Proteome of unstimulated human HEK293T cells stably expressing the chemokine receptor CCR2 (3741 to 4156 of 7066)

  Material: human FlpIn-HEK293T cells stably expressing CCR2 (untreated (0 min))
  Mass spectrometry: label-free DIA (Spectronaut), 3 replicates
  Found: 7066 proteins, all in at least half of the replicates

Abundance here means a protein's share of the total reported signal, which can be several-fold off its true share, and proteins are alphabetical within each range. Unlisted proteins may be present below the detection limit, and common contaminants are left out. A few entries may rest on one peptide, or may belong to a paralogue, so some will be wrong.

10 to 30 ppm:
ABCB7 (Iron-sulfur clusters transporter ABCB7, mitochondrial); ABR (Active breakpoint cluster region-related protein); ABT1 (Activator of basal transcription 1); ACOX1 (Peroxisomal acyl-coenzyme A oxidase 1); ACP2 (Lysosomal acid phosphatase); ACSF3 (Malonate--CoA ligase ACSF3, mitochondrial); ACTR1B (Beta-centractin); ACY1 (Aminoacylase-1).
AEBP2 (Zinc finger protein AEBP2); AFF4 (AF4/FMR2 family member 4); AGPAT5 (1-acyl-sn-glycerol-3-phosphate acyltransferase epsilon); AIFM2 (Ferroptosis suppressor protein 1); ALDH6A1 (Methylmalonate-semialdehyde/malonate-semialdehyde dehydrogenase [acylating], mitochondrial); ALG1 (Chitobiosyldiphosphodolichol beta-mannosyltransferase); ALG8 (Dolichyl pyrophosphate Glc1Man9GlcNAc2 alpha-1,3-glucosyltransferase); ALKBH4 (Alpha-ketoglutarate-dependent dioxygenase alkB homolog 4).
ALS2 (Alsin); ANAPC16 (Anaphase-promoting complex subunit 16); ANKRD54 (Ankyrin repeat domain-containing protein 54); AP1G2 (AP-1 complex subunit gamma-like 2); APP (Amyloid-beta precursor protein); ARF6 (ADP-ribosylation factor 6); ARHGEF16 (Rho guanine nucleotide exchange factor 16); ARID2 (AT-rich interactive domain-containing protein 2).
ARK2N (Protein ARK2N); ARL6IP1 (ADP-ribosylation factor-like protein 6-interacting protein 1); ARMC9 (LisH domain-containing protein ARMC9); ARMCX3 (Armadillo repeat-containing X-linked protein 3); ATP5F1D (ATP synthase F(1) complex subunit delta, mitochondrial); ATP5MJ (ATP synthase F(0) complex subunit j, mitochondrial); ATP6V0A2 (V-type proton ATPase 116 kDa subunit a 2); BABAM1 (BRISC and BRCA1-A complex member 1).
BAIAP2L1 (BAR/IMD domain-containing adapter protein 2-like 1); BAK1 (Bcl-2 homologous antagonist/killer); BAZ2A (Bromodomain adjacent to zinc finger domain protein 2A); BCAS3 (BCAS3 microtubule associated cell migration factor); BCKDHB (2-oxoisovalerate dehydrogenase subunit beta, mitochondrial); BCKDK (Branched-chain alpha-ketoacid dehydrogenase kinase); BCL7C (B-cell CLL/lymphoma 7 protein family member C); BICD2 (Protein bicaudal D homolog 2).
BLM (RecQ-like DNA helicase BLM); BLOC1S1 (Biogenesis of lysosome-related organelles complex 1 subunit 1); BORCS6 (BLOC-1-related complex subunit 6); BRD1 (Bromodomain-containing protein 1); BRF1 (Transcription factor IIIB 90 kDa subunit); BRI3BP (BRI3-binding protein); BUD23 (18S rRNA (guanine-N(7))-methyltransferase); C17orf75 (Protein Njmu-R1).
C1orf50 (Uncharacterized protein C1orf50); C2CD5 (C2 domain-containing protein 5); C8orf82 (UPF0598 protein C8orf82); CAAP1 (Caspase activity and apoptosis inhibitor 1); CACHD1 (VWFA and cache domain-containing protein 1); CAMK2G (Calcium/calmodulin-dependent protein kinase type II subunit gamma); CAPN7 (Calpain-7); CCDC9 (Coiled-coil domain-containing protein 9).
CDC42BPB (Serine/threonine-protein kinase MRCK beta); CDCA2 (Cell division cycle-associated protein 2); CDCA3 (Cell division cycle-associated protein 3); CEP55 (Centrosomal protein of 55 kDa); CGN (Cingulin); CHCHD4 (Mitochondrial intermembrane space import and assembly protein 40); CHCHD5 (Coiled-coil-helix-coiled-coil-helix domain-containing protein 5); CHCHD6 (MICOS complex subunit MIC25).
CHMP6 (Charged multivesicular body protein 6); CIAO2A (Cytosolic iron-sulfur assembly component 2A); CLN5 (Bis(monoacylglycero)phosphate synthase CLN5); CLP1 (Polyribonucleotide 5'-hydroxyl-kinase Clp1); CLU (Clusterin); CNOT10 (CCR4-NOT transcription complex subunit 10); CNOT3 (CCR4-NOT transcription complex subunit 3); CNPY3 (Protein canopy homolog 3).
CNTLN (Centlein); COMMD8 (COMM domain-containing protein 8); COQ9 (Ubiquinone biosynthesis protein COQ9, mitochondrial); CRIPT (Cysteine-rich PDZ-binding protein); CRTC1 (CREB-regulated transcription coactivator 1); CSNK1G3 (Casein kinase I isoform gamma-3); CTU2 (Cytoplasmic tRNA 2-thiolation protein 2); DCP1A (mRNA-decapping enzyme 1A).
DDX31 (ATP-dependent DNA helicase DDX31); DDX49 (Probable ATP-dependent RNA helicase DDX49); DDX59 (Probable ATP-dependent RNA helicase DDX59); DGKE (Diacylglycerol kinase epsilon); DHODH (Dihydroorotate dehydrogenase (quinone), mitochondrial); DHX40 (Probable ATP-dependent RNA helicase DHX40); DNAJB12 (DnaJ homolog subfamily B member 12); DPYSL4 (Dihydropyrimidinase-related protein 4).
DROSHA (Ribonuclease 3); DUSP12 (Dual specificity protein phosphatase 12); EAPP (E2F-associated phosphoprotein); EED (Polycomb protein EED); EFNB1 (Ephrin-B1); ELOF1 (Transcription elongation factor 1 homolog); ELP5 (Elongator complex protein 5); EMC9 (ER membrane protein complex subunit 9).
EPDR1 (Mammalian ependymin-related protein 1); EPM2AIP1 (EPM2A-interacting protein 1); ERCC4 (DNA repair endonuclease XPF); ERCC6L (DNA excision repair protein ERCC-6-like); ERGIC3 (Endoplasmic reticulum-Golgi intermediate compartment protein 3); ERICH1 (Glutamate-rich protein 1); ESCO2 (N-acetyltransferase ESCO2); ESF1 (ESF1 homolog).
ETFDH (Electron transfer flavoprotein-ubiquinone oxidoreductase, mitochondrial); EXOC5 (Exocyst complex component 5); FARP1 (FERM, ARHGEF and pleckstrin domain-containing protein 1); FASTKD5 (FAST kinase domain-containing protein 5, mitochondrial); FBH1 (F-box DNA helicase 1); FBXO30 (F-box only protein 30); FCF1 (rRNA-processing protein FCF1 homolog); FLYWCH2 (FLYWCH family member 2).
FN3KRP (Ketosamine-3-kinase); FNBP1 (Formin-binding protein 1); FNIP1 (Folliculin-interacting protein 1); FOXO3 (Forkhead box protein O3); FRYL (Protein furry homolog-like); FSAF1 (40S small subunit processome assembly factor 1); GALE (UDP-glucose 4-epimerase); GATAD2A (Transcriptional repressor p66-alpha).
GDAP2 (Ganglioside-induced differentiation-associated protein 2); GEMIN2 (Gem-associated protein 2); GGCX (Vitamin K-dependent gamma-carboxylase); GOLGA2 (Golgin subfamily A member 2); GOLM1 (Golgi membrane protein 1); GOLPH3L (Golgi phosphoprotein 3-like); GPATCH1 (G patch domain-containing protein 1); GPSM1 (G-protein-signaling modulator 1).
GTF2E2 (Transcription initiation factor IIE subunit beta); GTPBP3 (5-taurinomethyluridine-[tRNA] synthase subunit GTPB3, mitochondrial); HAUS1 (HAUS augmin-like complex subunit 1); HAUS3 (HAUS augmin-like complex subunit 3); HEATR6 (HEAT repeat-containing protein 6); HECTD4 (Probable E3 ubiquitin-protein ligase HECTD4); HERC4 (Probable E3 ubiquitin-protein ligase HERC4); HINT3 (Adenosine 5'-monophosphoramidase HINT3).
HMCES (Abasic site processing protein HMCES); HMGA2 (High mobility group protein HMGI-C); HPF1 (Histone PARylation factor 1); HSD17B7 (3-keto-steroid reductase/17-beta-hydroxysteroid dehydrogenase 7); HSD17B8 ((3R)-3-hydroxyacyl-CoA dehydrogenase); HSDL1 (Inactive hydroxysteroid dehydrogenase-like protein 1); IDH3G (Isocitrate dehydrogenase [NAD] subunit gamma, mitochondrial); IGSF3 (Immunoglobulin superfamily member 3).
ILK (Scaffold protein ILK); INTS11 (Integrator complex subunit 11); IRAK2 (Interleukin-1 receptor-associated kinase-like 2); IRF2BPL (Probable E3 ubiquitin-protein ligase IRF2BPL); ISOC2 (Isochorismatase domain-containing protein 2); JMY (Junction-mediating and -regulatory protein); KAT8 (Histone acetyltransferase KAT8); KIAA2013 (Uncharacterized protein KIAA2013).
KIF14 (Kinesin-like protein KIF14); KIF18B (Kinesin-like protein KIF18B); KIF20A (Kinesin-like protein KIF20A); KLHDC4 (Kelch domain-containing protein 4); KLHL42 (Kelch-like protein 42); KLHL9/KLHL13 (Kelch-like protein 9); KNTC1 (Kinetochore-associated protein 1); LIPA (Lysosomal acid lipase/cholesteryl ester hydrolase).
LRCH2 (Leucine-rich repeat and calponin homology domain-containing protein 2); LRRC1 (Leucine-rich repeat-containing protein 1); LRRK1 (Leucine-rich repeat serine/threonine-protein kinase 1); LSG1 (Large subunit GTPase 1 homolog); LYN (Tyrosine-protein kinase Lyn); LZTR1 (Leucine-zipper-like transcriptional regulator 1); MAOA (Amine oxidase [flavin-containing] A); MAP2K7 (Dual specificity mitogen-activated protein kinase kinase 7).
MAP4K5 (Mitogen-activated protein kinase kinase kinase kinase 5); MAPKAPK3 (MAP kinase-activated protein kinase 3); MAPKAPK5 (MAP kinase-activated protein kinase 5); MARS2 (Methionine--tRNA ligase, mitochondrial); MBD1 (Methyl-CpG-binding domain protein 1); MCFD2 (Multiple coagulation factor deficiency protein 2); MED1 (Mediator of RNA polymerase II transcription subunit 1); MED14 (Mediator of RNA polymerase II transcription subunit 14).
MED17 (Mediator of RNA polymerase II transcription subunit 17); MED21 (Mediator of RNA polymerase II transcription subunit 21); MED8 (Mediator of RNA polymerase II transcription subunit 8); MEMO1 (Protein MEMO1); METTL14 (N(6)-adenosine-methyltransferase non-catalytic subunit METTL14); METTL16 (RNA N(6)-adenosine-methyltransferase METTL16); MGST1 (Microsomal glutathione S-transferase 1); MGST2 (Microsomal glutathione S-transferase 2).
MID1 (E3 ubiquitin-protein ligase Midline-1); MIER1 (Mesoderm induction early response protein 1); MIS12 (Protein MIS12 homolog); MKLN1 (Muskelin); MLLT1 (Protein ENL); MMS22L (Protein MMS22-like); MOB3A (MOB kinase activator 3A); MOB4 (MOB-like protein phocein).
MOCS2 (Molybdopterin synthase catalytic subunit); MPHOSPH6 (M-phase phosphoprotein 6); MPP2 (MAGUK p55 subfamily member 2); MPRIP (Myosin phosphatase Rho-interacting protein); MRGBP (MRG/MORF4L-binding protein); MRPL14 (Large ribosomal subunit protein uL14m); MRPL22 (Large ribosomal subunit protein uL22m); MRPL3 (Large ribosomal subunit protein uL3m).
MRPS17 (Small ribosomal subunit protein uS17m); MSI1 (RNA-binding protein Musashi homolog 1); MSTO1 (Protein misato homolog 1); MT-ATP6 (ATP synthase F(0) complex subunit a); MTIF2 (Translation initiation factor IF-2, mitochondrial); MTRR (Methionine synthase reductase); MYO18A (Unconventional myosin-XVIIIa); MYO1E (Unconventional myosin-Ie).
NAPRT (Nicotinate phosphoribosyltransferase); NCKIPSD (NCK-interacting protein with SH3 domain); NCOA6 (Nuclear receptor coactivator 6); NCS1 (Neuronal calcium sensor 1); NDUFAF7 (Protein arginine methyltransferase NDUFAF7, mitochondrial); NDUFB6 (NADH dehydrogenase [ubiquinone] 1 beta subcomplex subunit 6); NEDD1 (Protein NEDD1); NFKBIB (NF-kappa-B inhibitor beta).
NKAP (NF-kappa-B-activating protein); NOL8 (Nucleolar protein 8); NOP10 (H/ACA ribonucleoprotein complex subunit 3); NOP9 (Nucleolar protein 9); NR2F2 (COUP transcription factor 2); NSUN6 (tRNA (cytosine(72)-C(5))-methyltransferase NSUN6); NT5C3A (Cytosolic 5'-nucleotidase 3A); NT5DC2 (5'-nucleotidase domain-containing protein 2).
NTHL1 (Endonuclease III-like protein 1); NUBPL (Iron-sulfur cluster transfer protein NUBPL); NUDCD1 (NudC domain-containing protein 1); NUDT2 (Bis(5'-nucleosyl)-tetraphosphatase [asymmetrical]); NUDT9 (ADP-ribose pyrophosphatase, mitochondrial); NUMB (Protein numb homolog); OFD1 (Centriole and centriolar satellite protein OFD1); OPA3 (Optic atrophy 3 protein).
OPTN (Optineurin); ORC5 (Origin recognition complex subunit 5); OSBPL6 (Oxysterol-binding protein-related protein 6); OSGEP (tRNA N6-adenosine threonylcarbamoyltransferase); OTUD4 (OTU domain-containing protein 4); P3H3 (Prolyl 3-hydroxylase 3); P4HA2 (Prolyl 4-hydroxylase subunit alpha-2); PALD1 (Paladin).
PALS1 (Protein PALS1); PAM16 (Mitochondrial import inner membrane translocase subunit TIM16); PCCB (Propionyl-CoA carboxylase beta chain, mitochondrial); PCDH11X/PCDH11Y (Protocadherin-11 X-linked); PCDH7 (Protocadherin-7); PCYOX1L (Prenylcysteine oxidase 1-like); PDF (Peptide deformylase, mitochondrial); PDK2 ([Pyruvate dehydrogenase (acetyl-transferring)] kinase isozyme 2, mitochondrial).
PIGS (GPI-anchor transamidase component PIGS); PIK3R2 (Phosphatidylinositol 3-kinase regulatory subunit beta); PIP4K2A (Phosphatidylinositol 5-phosphate 4-kinase type-2 alpha); PIP4P1 (Type 1 phosphatidylinositol 4,5-bisphosphate 4-phosphatase); PLEKHF1 (Pleckstrin homology domain-containing family F member 1); PLXNB2 (Plexin-B2); PMS1 (PMS1 protein homolog 1); POGLUT1 (Protein O-glucosyltransferase 1).
POGLUT2 (Protein O-glucosyltransferase 2); POLB (DNA polymerase beta); POLD3 (DNA polymerase delta subunit 3); POLE2 (DNA polymerase epsilon subunit 2); POLR2L (DNA-directed RNA polymerases I, II, and III subunit RPABC5); POLR2M (DNA-directed RNA polymerase II subunit GRINL1A, isoforms 4/5); POLR3B (DNA-directed RNA polymerase III subunit RPC2); POU2F1 (POU domain, class 2, transcription factor 1).
PPOX (Protoporphyrinogen oxidase); PRKCA (Protein kinase C alpha type); PRKCD (Protein kinase C delta type); PRKCZ (Protein kinase C zeta type); PRNP (Major prion protein); PROSER2 (Proline and serine-rich protein 2); PRPF18 (Pre-mRNA-splicing factor 18); PSME4 (Proteasome activator complex subunit 4).
PTBP3 (Polypyrimidine tract-binding protein 3); PTPRF (Receptor-type tyrosine-protein phosphatase F); PTPRG (Receptor-type tyrosine-protein phosphatase gamma); PUM2 (Pumilio homolog 2); PVR (Poliovirus receptor); PYCR3 (Pyrroline-5-carboxylate reductase 3); QRICH1 (Transcriptional regulator QRICH1); RAB4B (Ras-related protein Rab-4B).
RABEPK (Rab9 effector protein with kelch motifs); RABGEF1 (Rab5 GDP/GTP exchange factor); RAD51C (DNA repair protein RAD51 homolog 3); RB1 (Retinoblastoma-associated protein); RBM19 (Probable RNA-binding protein 19); RBM33 (RNA-binding protein 33); RCCD1 (RCC1 domain-containing protein 1); RCOR3 (REST corepressor 3).
RETSAT (All-trans-retinol 13,14-reductase); RFK (Riboflavin kinase); RFX1 (MHC class II regulatory factor RFX1); RIDA (2-iminobutanoate/2-iminopropanoate deaminase); RMDN1 (Regulator of microtubule dynamics protein 1); RNASET2 (Ribonuclease T2); RNF113A (E3 ubiquitin-protein ligase RNF113A); RNF126 (E3 ubiquitin-protein ligase RNF126).
RNF181 (E3 ubiquitin-protein ligase RNF181); RNF214 (RING finger protein 214); RPF1 (Ribosome production factor 1); RPP38 (Ribonuclease P protein subunit p38); RPS6KA5 (Ribosomal protein S6 kinase alpha-5); RPUSD3 (Mitochondrial mRNA pseudouridine synthase RPUSD3); RSRC2 (Arginine/serine-rich coiled-coil protein 2); RUFY3 (Protein RUFY3).
RWDD1 (RWD domain-containing protein 1); SCAF11 (Protein SCAF11); SCRN3 (Secernin-3); SEC62 (Translocation protein SEC62); SENP6 (Sentrin-specific protease 6); SESN2 (Sestrin-2); SETD1A (Histone-lysine N-methyltransferase SETD1A); SFXN2 (Sideroflexin-2).
SGPL1 (Sphingosine-1-phosphate lyase 1); SGSH (N-sulphoglucosamine sulphohydrolase); SIGMAR1 (Sigma non-opioid intracellular receptor 1); SLC25A15 (Mitochondrial ornithine transporter 1); SLC25A17 (Peroxisomal membrane protein PMP34); SLC30A7 (Zinc transporter 7); SLC30A9 (Proton-coupled zinc antiporter SLC30A9, mitochondrial); SLC33A1 (Acetyl-coenzyme A transporter 1).
SMAD5 (Mothers against decapentaplegic homolog 5); SMARCA1 (SWI/SNF-related matrix-associated actin-dependent regulator of chromatin subfamily A member 1); SMC5 (Structural maintenance of chromosomes protein 5); SMC6 (Structural maintenance of chromosomes protein 6); SMYD3 (Histone-lysine N-methyltransferase SMYD3); SMYD5 (Protein-lysine N-trimethyltransferase SMYD5); SNAP23 (Synaptosomal-associated protein 23); SNIP1 (Smad nuclear-interacting protein 1).
SNX15 (Sorting nexin-15); SPAG5 (Sperm-associated antigen 5); SPECC1L (Cytospin-A); SPTLC1 (Serine palmitoyltransferase 1); SPTLC2 (Serine palmitoyltransferase 2); SQOR (Sulfide:quinone oxidoreductase, mitochondrial); SRBD1 (S1 RNA-binding domain-containing protein 1); SRFBP1 (Serum response factor-binding protein 1).
SS18 (Protein SSXT); STRN3 (Striatin-3); STX16 (Syntaxin-16); STX18 (Syntaxin-18); STXBP2 (Syntaxin-binding protein 2); STXBP4 (Syntaxin-binding protein 4); SURF2 (Surfeit locus protein 2); SVIL (Supervillin).
SZRD1 (SUZ RNA-binding domain-containing); TADA3 (Transcriptional adapter 3); TAF15 (TATA-binding protein-associated factor 2N); TAOK1 (Serine/threonine-protein kinase TAO1); TAP2 (Antigen peptide transporter 2); TARBP1 (tRNA (guanosine(18)-2'-O)-methyltransferase TARBP1); TBC1D5 (TBC1 domain family member 5); TBC1D9B (TBC1 domain family member 9B).
TBPL1 (TATA box-binding protein-like 1); TCTN3 (Tectonic-3); TFB2M (Dimethyladenosine transferase 2, mitochondrial); TIMM21 (Mitochondrial import inner membrane translocase subunit Tim21); TIMM23 (Mitochondrial import inner membrane translocase subunit Tim23); TMEM102 (Transmembrane protein 102); TMEM106B (Transmembrane protein 106B); TMEM161A (Transmembrane protein 161A).
TMEM259 (Membralin); TMEM9 (Proton-transporting V-type ATPase complex assembly regulator TMEM9); TNKS1BP1 (182 kDa tankyrase-1-binding protein); TOE1 (Target of EGR1 protein 1); TOM1L1 (TOM1-like protein 1); TOMM20 (Mitochondrial import receptor subunit TOM20 homolog); TOMM7 (Mitochondrial import receptor subunit TOM7 homolog); TOP3A (DNA topoisomerase 3-alpha).
TOR1AIP2 (Torsin-1A-interacting protein 2); TPBG (Trophoblast glycoprotein); TRAF6 (TNF receptor-associated factor 6); TRAPPC4 (Trafficking protein particle complex subunit 4); TRIM32 (E3 ubiquitin-protein ligase TRIM32); TRIM56 (E3 ubiquitin-protein ligase TRIM56); TRIM9 (E3 ubiquitin-protein ligase TRIM9); TRMT10A (tRNA methyltransferase 10 homolog A).
TRMT1L (tRNA (guanine(27)-N(2))-dimethyltransferase); TSC2 (Tuberin); TSC22D4 (TSC22 domain family protein 4); TSEN15 (tRNA-splicing endonuclease subunit Sen15); TSNAX (Translin-associated protein X); TSPYL1 (Testis-specific Y-encoded-like protein 1); TSPYL2 (Testis-specific Y-encoded-like protein 2); TTC19 (Tetratricopeptide repeat protein 19, mitochondrial).
TTF2 (Transcription termination factor 2); TTLL4 (Tubulin monoglutamylase TTLL4); TUSC2 (Tumor suppressor candidate 2); UBE2H (Ubiquitin-conjugating enzyme E2 H); UBL7 (Ubiquitin-like protein 7); UBXN6 (UBX domain-containing protein 6); UNK (RING finger protein unkempt homolog); URB1 (Nucleolar pre-ribosomal-associated protein 1).
USP13 (Ubiquitin carboxyl-terminal hydrolase 13); USP22 (Ubiquitin carboxyl-terminal hydrolase 22); USP48 (Ubiquitin carboxyl-terminal hydrolase 48); VASP (Vasodilator-stimulated phosphoprotein); VPS18 (Vacuolar protein sorting-associated protein 18 homolog); VPS33B (Vacuolar protein sorting-associated protein 33B); VPS35L (VPS35 endosomal protein-sorting factor-like); VPS72 (Vacuolar protein sorting-associated protein 72 homolog).
WDHD1 (WD repeat and HMG-box DNA-binding protein 1); WDR13 (WD repeat-containing protein 13); WDR62 (WD repeat-containing protein 62); WDR73 (Integrator complex assembly factor WDR73); XIAP (E3 ubiquitin-protein ligase XIAP); XPNPEP3 (Xaa-Pro aminopeptidase 3); XRCC3 (DNA repair protein XRCC3); YEATS4 (YEATS domain-containing protein 4).
YIPF3 (Protein YIPF3); YY2 (Transcription factor YY2); ZC3H7B (Zinc finger CCCH domain-containing protein 7B); ZFAND6 (AN1-type zinc finger protein 6); ZMYM2 (Zinc finger MYM-type protein 2); ZMYM3 (Zinc finger MYM-type protein 3); ZNHIT6 (Box C/D snoRNA protein 1); ZWILCH (Protein zwilch homolog).